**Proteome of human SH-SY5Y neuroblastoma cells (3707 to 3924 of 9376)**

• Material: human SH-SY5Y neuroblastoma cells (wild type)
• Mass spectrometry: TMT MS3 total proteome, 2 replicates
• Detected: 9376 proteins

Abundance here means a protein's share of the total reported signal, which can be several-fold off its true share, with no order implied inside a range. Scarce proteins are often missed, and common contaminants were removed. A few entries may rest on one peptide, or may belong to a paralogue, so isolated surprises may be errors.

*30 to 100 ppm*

| gene | accession |
| --- | --- |
| AAAS | Q9NRG9 |
| ABHD11 | Q8NFV4 |
| ACAP2 | Q15057 |
| ACE | P12821 |
| AHCYL1 | O43865 |
| ALG1 | Q9BT22 |
| ALG11 | Q2TAA5 |
| ALG5 | Q9Y673 |
| AMOT | Q4VCS5 |
| ANKRD52 | Q8NB46 |
| APOO | Q9BUR5 |
| ARFGEF2 | Q9Y6D5 |
| ARMC9 | Q7Z3E5 |
| ASF1A | Q9Y294 |
| ATAD2B | Q9ULI0 |
| ATAD3A | Q9NVI7 |
| ATE1 | O95260 |
| ATP2B4 | P23634 |
| ATP8A1 | Q9Y2Q0 |
| ATRN | O75882 |
| BCKDK | O14874 |
| BCL2L13 | Q9BXK5 |
| BRAT1 | Q6PJG6 |
| BUD23 | O43709 |
| C17orf75 | Q9HAS0 |
| C18orf32 | Q8TCD1 |
| C2CD5 | Q86YS7 |
| CAAP1 | Q9H8G2 |
| CACTIN | Q8WUQ7 |
| CADM1 | Q9BY67 |
| CAMK2G | Q13555 |
| CAMKK2 | Q96RR4 |
| CAMKV | Q8NCB2 |
| CCDC90B | Q9GZT6 |
| CD200 | P41217 |
| CDC42EP4 | Q9H3Q1 |
| CDK5RAP2 | Q96SN8 |
| CELF4 | Q9BZC1 |
| CEND1 | Q8N111 |
| CHAF1B | Q13112 |
| CHEK2 | O96017 |
| CHTOP | Q9Y3Y2 |
| CISD2 | Q8N5K1 |
| CKAP2 | Q8WWK9 |
| CMC1 | Q7Z7K0 |
| COA6 | Q5JTJ3 |
| COA7 | Q96BR5 |
| COG6 | Q9Y2V7 |
| COG8 | Q96MW5 |
| COQ5 | Q5HYK3 |
| CXXC1 | Q9P0U4 |
| CYP20A1 | Q6UW02 |
| CYP51A1 | Q16850 |
| CYTH1 | Q15438 |
| DAP | P51397 |
| DDHD2 | O94830 |
| DHODH | Q02127 |
| DLG5 | Q8TDM6 |
| DNAH10 | Q8IVF4 |
| DOP1B | Q9Y3R5 |
| DPY30 | Q9C005 |
| ECI1 | P42126 |
| ECI2 | O75521 |
| EEF2K | O00418 |
| EIF2D | P41214 |
| EML1 | O00423 |
| EPHA4 | P54764 |
| ERGIC3 | Q9Y282 |
| EVL | Q9UI08 |
| FAM32A | Q9Y421 |
| FASTKD2 | Q9NYY8 |
| FNBP4 | Q8N3X1 |
| GAB2 | Q9UQC2 |
| GALE | Q14376 |
| GCFC2 | P16383 |
| GCSH | P23434 |
| GHDC | Q8N2G8 |
| GLT8D1 | Q68CQ7 |
| GNAI1 | P63096 |
| GOLPH3 | Q9H4A6 |
| HEATR3 | Q7Z4Q2 |
| HEMK2 | Q9Y5N5 |
| HSD17B12 | Q53GQ0 |
| HSDL1 | Q3SXM5 |
| HSF1 | Q00613 |
| HSPA6 | P17066 |
| IDH3G | P51553 |
| IFT140 | Q96RY7 |
| IFT172 | Q9UG01 |
| IFT80 | Q9P2H3 |
| INCENP | Q9NQS7 |
| INF2 | Q27J81 |
| ISCU | Q9H1K1 |
| ITGAV | P06756 |
| JMY | Q8N9B5 |
| KDM2A | Q9Y2K7 |
| KHDC4 | Q7Z7F0 |
| KIFAP3 | Q92845 |
| KYAT1 | Q16773 |
| LAGE3 | Q14657 |
| LIMS1 | P48059 |
| LRRC41 | Q15345 |
| LRRC4B | Q9NT99 |
| MAGI1 | Q96QZ7 |
| MEAK7 | Q6P9B6 |
| MED29 | Q9NX70 |
| MED4 | Q9NPJ6 |
| MEPCE | Q7L2J0 |
| METTL1 | Q9UBP6 |
| MFN1 | Q8IWA4 |
| MIF | P14174 |
| MKRN2 | Q9H000 |
| MMUT | P22033 |
| MORF4L2 | Q15014 |
| MRPL51 | Q4U2R6 |
| MSI1 | O43347 |
| MYCBP | Q99417 |
| MYD88 | Q99836 |
| NCK1 | P16333 |
| NCK2 | O43639 |
| NCOA7 | Q8NI08 |
| NDUFA2 | O43678 |
| NDUFV2 | P19404 |
| NECAP1 | Q8NC96 |
| NEK7 | Q8TDX7 |
| NFASC | O94856 |
| NME4 | O00746 |
| NT5DC3 | Q86UY8 |
| OGFOD3 | Q6PK18 |
| OSBPL11 | Q9BXB4 |
| OTULINL | Q9NUU6 |
| PARD3 | Q8TEW0 |
| PARG | Q86W56 |
| PARP2 | Q9UGN5 |
| PDCD10 | Q9BUL8 |
| PDLIM7 | Q9NR12 |
| PDRG1 | Q9NUG6 |
| PEX5 | P50542 |
| PGGT1B | P53609 |
| PHC1 | P78364 |
| PHYH | O14832 |
| PI4KA | P42356 |
| PIGK | Q92643 |
| PPP6R2 | O75170 |
| PRC1 | O43663 |
| PSMD10 | O75832 |
| PTGR1 | Q14914 |
| PWP1 | Q13610 |
| PXN | P49023 |
| QTRT1 | Q9BXR0 |
| RAB32 | Q13637 |
| RAB35 | Q15286 |
| RABEP2 | Q9H5N1 |
| RAF1 | P04049 |
| RBM33 | Q96EV2 |
| RBMS3 | Q6XE24 |
| RDH14 | Q9HBH5 |
| RFX1 | P22670 |
| RIMOC1 | A6NDU8 |
| RIOX2 | Q8IUF8 |
| RMC1 | Q96DM3 |
| RNASEH1 | O60930 |
| RNF123 | Q5XPI4 |
| ROR1 | Q01973 |
| RPA3 | P35244 |
| RPLP1 | P05386 |
| RPS6KA3 | P51812 |
| RPS6KB1 | P23443 |
| RRP7A | Q9Y3A4 |
| RSRC2 | Q7L4I2 |
| RSU1 | Q15404 |
| RTCA | O00442 |
| RXRB | P28702 |
| SAR1B | Q9Y6B6 |
| SCD | O00767 |
| SCFD2 | Q8WU76 |
| SCRN2 | Q96FV2 |
| SDF2L1 | Q9HCN8 |
| SEMG1 | P04279 |
| SETD7 | Q8WTS6 |
| SGTB | Q96EQ0 |
| SHROOM3 | Q8TF72 |
| SLC12A9 | Q9BXP2 |
| SLC2A1 | P11166 |
| SMCR8 | Q8TEV9 |
| SNAPIN | O95295 |
| SNX15 | Q9NRS6 |
| SPCS3 | P61009 |
| SRR | Q9GZT4 |
| SSBP3 | Q9BWW4 |
| SSU72 | Q9NP77 |
| STK4 | Q13043 |
| STX18 | Q9P2W9 |
| SURF1 | Q15526 |
| THG1L | Q9NWX6 |
| TIMM8A | O60220 |
| TIMP2 | P16035 |
| TK1 | P04183 |
| TMEM181 | Q9P2C4 |
| TMT1A | Q9H8H3 |
| TOLLIP | Q9H0E2 |
| TOP3A | Q13472 |
| TRIM13 | O60858 |
| TRIM3 | O75382 |
| TRPC4AP | Q8TEL6 |
| TUBB6 | Q9BUF5 |
| TYMS | P04818 |
| UBE2E1 | P51965 |
| UBP1 | Q9NZI7 |
| UBR2 | Q8IWV8 |
| UFSP2 | Q9NUQ7 |
| USP16 | Q9Y5T5 |
| VEZT | Q9HBM0 |
| ZCCHC3 | Q9NUD5 |
| ZFYVE26 | Q68DK2 |
| ZNF423 | Q2M1K9 |
| ZNF48 | Q96MX3 |
| ZSWIM8 | A7E2V4 |